NADH:ubiquinone oxidoreductase core subunit S2 (NDUFS2) in Canis lupus [F1PVM9]

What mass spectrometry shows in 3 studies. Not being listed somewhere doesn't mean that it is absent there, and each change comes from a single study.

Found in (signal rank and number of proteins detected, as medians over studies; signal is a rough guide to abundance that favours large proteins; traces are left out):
- mammary tumor	rank 1000 of 2000 (1 study)
- endothelial colony-forming cells	rank 2100 of 7200 (1 study)

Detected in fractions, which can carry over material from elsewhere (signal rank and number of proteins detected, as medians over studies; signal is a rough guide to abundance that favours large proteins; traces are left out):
- duodenum, mucus	rank 420 of 3300 (1 study)
- cecum, mucus	rank 410 of 2700 (1 study)
- jejunum, mucus	rank 470 of 3500 (1 study)
- distal colon, mucus	rank 520 of 3600 (1 study)
- ileum, mucus	rank 550 of 3100 (1 study)
- proximal colon, mucus	rank 640 of 3200 (1 study)